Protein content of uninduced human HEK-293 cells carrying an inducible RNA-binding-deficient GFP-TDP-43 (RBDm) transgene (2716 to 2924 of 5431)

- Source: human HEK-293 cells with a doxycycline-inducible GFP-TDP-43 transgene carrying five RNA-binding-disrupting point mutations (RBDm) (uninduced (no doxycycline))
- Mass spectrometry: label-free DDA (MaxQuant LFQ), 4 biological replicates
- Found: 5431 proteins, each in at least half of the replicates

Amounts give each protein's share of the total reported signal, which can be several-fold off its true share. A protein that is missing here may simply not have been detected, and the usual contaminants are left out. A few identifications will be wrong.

Rank	Symbol	Protein id	Abundance (ppm)	Found in
2716	NAA20	P61599	29	4/4
2717	MAOA	P21397	29	4/4
2718	STXBP1	P61764	29	4/4
2719	CFAP36	Q96G28	29	4/4
2720	LSR	Q86X29	29	4/4
2721	STRBP	Q96SI9	29	4/4
2722	CDK9	P50750	29	4/4
2723	LMCD1	Q9NZU5	29	4/4
2724	GGPS1	O95749	29	4/4
2725	DICER1	Q9UPY3	29	4/4
2726	HYPK	Q9NX55	29	4/4
2727	PREPL	Q4J6C6	29	4/4
2728	SUGP1	Q8IWZ8	29	4/4
2729	NELFCD	Q8IXH7	29	4/4
2730	SGPL1	O95470	29	4/4
2731	ZC3H4	Q9UPT8	29	4/4
2732	CRLF3	Q8IUI8	29	4/4
2733	NKAP	Q8N5F7	29	4/4
2734	SPECC1L	Q69YQ0	29	4/4
2735	GBE1	Q04446	29	4/4
2736	GNAI3	P08754	29	4/4
2737	PI4KA	P42356	29	4/4
2738	NUP188	Q5SRE5	29	4/4
2739	SDF2L1	Q9HCN8	29	4/4
2740	GGT3P/GGT2P/GGT1	A6NGU5	29	3/4
2741	LSM12	Q3MHD2	29	4/4
2742	TMX3	Q96JJ7	29	4/4
2743	GADD45GIP1	Q8TAE8	29	4/4
2744	GTF2B	Q00403	29	4/4
2745	MMTAG2	Q9BU76	29	4/4
2746	NOL8	Q76FK4	29	4/4
2747	PTPRF	P10586	28	4/4
2748	IST1	P53990	28	4/4
2749	SMC5	Q8IY18	28	4/4
2750	AP3M1	Q9Y2T2	28	4/4
2751	COMMD3	Q9UBI1	28	4/4
2752	DHX8	Q14562	28	4/4
2753	ISY1	Q9ULR0	28	4/4
2754	RAB11FIP1	Q6WKZ4	28	4/4
2755	ORC4	O43929	28	4/4
2756	RNF214	Q8ND24	28	4/4
2757	MRPS18A	Q9NVS2	28	4/4
2758	CWC15	Q9P013	28	4/4
2759	ATF7IP	Q6VMQ6	28	4/4
2760	GSTM3	P21266	28	4/4
2761	POLR1E	Q9GZS1	28	4/4
2762	SETD7	Q8WTS6	28	4/4
2763	TTC27	Q6P3X3	28	4/4
2764	GOPC	Q9HD26	28	4/4
2765	EMC7	Q9NPA0	28	4/4
2766	CNPY3	Q9BT09	28	4/4
2767	HLCS	P50747	28	4/4
2768	MYO18A	Q92614	28	4/4
2769	TBC1D4	O60343	28	4/4
2770	SAAL1	Q96ER3	28	4/4
2771	MRPL28	Q13084	28	4/4
2772	ZNHIT6	Q9NWK9	28	4/4
2773	SMARCAD1	Q9H4L7	28	4/4
2774	ARFGAP2	Q8N6H7	28	4/4
2775	UTP3	Q9NQZ2	28	4/4
2776	NAA35	Q5VZE5	28	4/4
2777	FAM169A	Q9Y6X4	28	4/4
2778	MORF4L2	Q15014	28	4/4
2779	UBE2Z	Q9H832	28	4/4
2780	INTS13	Q9NVM9	28	4/4
2781	MTX2	O75431	28	4/4
2782	MRPL4	Q9BYD3	28	4/4
2783	NDUFA13	Q9P0J0	28	4/4
2784	DHRS7	Q9Y394	28	4/4
2785	GSE1	Q14687	28	4/4
2786	HAUS3	Q68CZ6	28	4/4
2787	MRM3	Q9HC36	28	4/4
2788	USP19	O94966	28	4/4
2789	PRCC	Q92733	28	4/4
2790	ZNF830	Q96NB3	27	4/4
2791	NFXL1	Q6ZNB6	27	4/4
2792	OSBPL11	Q9BXB4	27	4/4
2793	OTUD5	Q96G74	27	4/4
2794	DNPEP	Q9ULA0	27	4/4
2795	KIF22	Q14807	27	4/4
2796	MIEN1	Q9BRT3	27	3/4
2797	LIMD1	Q9UGP4	27	4/4
2798	SLC25A4	P12235	27	3/4
2799	SUZ12	Q15022	27	4/4
2800	RB1	P06400	27	4/4
2801	TMX2	Q9Y320	27	4/4
2802	PPP2R5E	Q16537	27	4/4
2803	ARL6IP1	Q15041	27	4/4
2804	ANKFY1	Q9P2R3	27	4/4
2805	ALDH5A1	P51649	27	4/4
2806	SEC61A1	P61619	27	4/4
2807	MRPL30	Q8TCC3	27	3/4
2808	RPE	Q96AT9	27	4/4
2809	CHAC2	Q8WUX2	27	4/4
2810	MRPL55	Q7Z7F7	27	4/4
2811	PMVK	Q15126	27	4/4
2812	RFC3	P40938	27	4/4
2813	TNKS1BP1	Q9C0C2	27	4/4
2814	C12orf57	Q99622	27	4/4
2815	CGGBP1	Q9UFW8	27	4/4
2816	HEBP1	Q9NRV9	27	4/4
2817	TIMM8B	Q9Y5J9	27	4/4
2818	XRN1	Q8IZH2	27	4/4
2819	TSG101	Q99816	27	4/4
2820	ZEB1	P37275	27	4/4
2821	TAF6	P49848	27	4/4
2822	GNA13	Q14344	27	4/4
2823	FDX1	P10109	27	4/4
2824	CCNK	O75909	27	4/4
2825	FYCO1	Q9BQS8	27	4/4
2826	POLR1B	Q9H9Y6	27	4/4
2827	FKBP15	Q5T1M5	27	4/4
2828	POM121C	A8CG34	27	4/4
2829	VMP1	Q96GC9	27	4/4
2830	PPM1A	P35813	27	4/4
2831	CFAP20	Q9Y6A4	27	4/4
2832	OTUD6B	Q8N6M0	27	4/4
2833	NDUFB5	O43674	27	4/4
2834	INTS3	Q68E01	27	4/4
2835	NCR3LG1	Q68D85	27	4/4
2836	CCDC50	Q8IVM0	27	4/4
2837	SH3BGRL3	Q9H299	27	3/4
2838	EXOSC9	Q06265	26	4/4
2839	APIP	Q96GX9	26	4/4
2840	RIOK2	Q9BVS4	26	4/4
2841	NUBP1	P53384	26	4/4
2842	TFB2M	Q9H5Q4	26	4/4
2843	MRPS11	P82912	26	4/4
2844	LAMP2	P13473	26	4/4
2845	SMG8	Q8ND04	26	4/4
2846	SEPTIN6	Q14141	26	4/4
2847	CIAO1	O76071	26	4/4
2848	REXO4	Q9GZR2	26	4/4
2849	ZC3HC1	Q86WB0	26	4/4
2850	CHD1L	Q86WJ1	26	4/4
2851	TACO1	Q9BSH4	26	4/4
2852	POLB	P06746	26	4/4
2853	PHF14	O94880	26	4/4
2854	MRPL14	Q6P1L8	26	4/4
2855	MPDU1	O75352	26	3/4
2856	SGF29	Q96ES7	26	4/4
2857	GNE	Q9Y223	26	4/4
2858	CIZ1	Q9ULV3	26	4/4
2859	ATG7	O95352	26	4/4
2860	UBE2Q1	Q7Z7E8	26	4/4
2861	TUBGCP4	Q9UGJ1	26	4/4
2862	SETD2	Q9BYW2	26	4/4
2863	WRNIP1	Q96S55	26	4/4
2864	MTARC1	Q5VT66	26	4/4
2865	ZMYND8	Q9ULU4	26	4/4
2866	SPDL1	Q96EA4	26	4/4
2867	PTPN13	Q12923	26	4/4
2868	MED4	Q9NPJ6	26	4/4
2869	RPS23	P62266	26	4/4
2870	NT5C3B	Q969T7	26	4/4
2871	POLR2J/POLR2J3/POLR2J2	P52435	26	4/4
2872	UBE3C	Q15386	26	4/4
2873	STT3B	Q8TCJ2	26	4/4
2874	PAXX	Q9BUH6	26	4/4
2875	USP8	P40818	25	4/4
2876	GPX4	P36969	25	4/4
2877	CELF1	Q92879	25	4/4
2878	LEMD2	Q8NC56	25	4/4
2879	ATL2	Q8NHH9	25	4/4
2880	KTI12	Q96EK9	25	4/4
2881	SDSL	Q96GA7	25	4/4
2882	CAV1	Q03135	25	4/4
2883	TSN	Q15631	25	4/4
2884	RSRC1	Q96IZ7	25	4/4
2885	CYFIP2	Q96F07	25	4/4
2886	GCLC	P48506	25	4/4
2887	ERGIC3	Q9Y282	25	4/4
2888	SPATS2	Q86XZ4	25	4/4
2889	CTSZ	Q9UBR2	25	4/4
2890	DHX29	Q7Z478	25	4/4
2891	OBSL1	O75147	25	4/4
2892	PCLAF	Q15004	25	4/4
2893	SMARCD1	Q96GM5	25	4/4
2894	HMGN5	P82970	25	4/4
2895	POLR3C	Q9BUI4	25	4/4
2896	NRAS	P01111	25	4/4
2897	NCOA5	Q9HCD5	25	4/4
2898	VWA8	A3KMH1	25	4/4
2899	POLR2D	O15514	25	4/4
2900	HARS2	P49590	25	4/4
2901	GID8	Q9NWU2	25	4/4
2902	SBF1	O95248	25	4/4
2903	FNTA	P49354	25	4/4
2904	PAK1	Q13153	25	4/4
2905	ZWILCH	Q9H900	25	4/4
2906	DMAP1	Q9NPF5	25	4/4
2907	PPP4C	P60510	25	4/4
2908	PGRMC2	O15173	25	4/4
2909	PTPN23	Q9H3S7	25	4/4
2910	RSBN1L	Q6PCB5	25	4/4
2911	SCML1	Q9UN30	25	4/4
2912	MSI1	O43347	24	4/4
2913	NRBP1	Q9UHY1	24	4/4
2914	KIF3A	Q9Y496	24	4/4
2915	SNAP29	O95721	24	4/4
2916	EFL1	Q7Z2Z2	24	4/4
2917	NADK2	Q4G0N4	24	4/4
2918	TMEM209	Q96SK2	24	4/4
2919	VAC14	Q08AM6	24	4/4
2920	HDGFL3	Q9Y3E1	24	4/4
2921	TBK1	Q9UHD2	24	4/4
2922	KMT2D	O14686	24	4/4
2923	PHC2	Q8IXK0	24	4/4
2924	SNTB2	Q13425	24	4/4